**Bacillus subtilis yxbB (Uncharacterized protein YxbB) [P46326]**

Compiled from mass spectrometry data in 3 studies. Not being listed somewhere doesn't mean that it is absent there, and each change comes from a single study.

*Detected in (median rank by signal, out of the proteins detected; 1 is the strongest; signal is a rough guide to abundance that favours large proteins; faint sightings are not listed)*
- pellicle biofilm — #1200 of 2500 (1 study)
- cultured cells — #1100 of 1600 (1 study)

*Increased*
- subtilin-induced IsaA production (2 h) vs non-induced, in crude membrane fraction of Bacillus subtilis 168 carrying pRAG3::isaA grown in LB medium: quantified only in IsaA induced (n=3)
- 20 h vs 8 h of biofilm growth, in pellicle biofilm of Bacillus subtilis NCIB 3610: 18× (n=3)
- 32 h vs 8 h of biofilm growth, in pellicle biofilm of Bacillus subtilis NCIB 3610: 23× (n=3)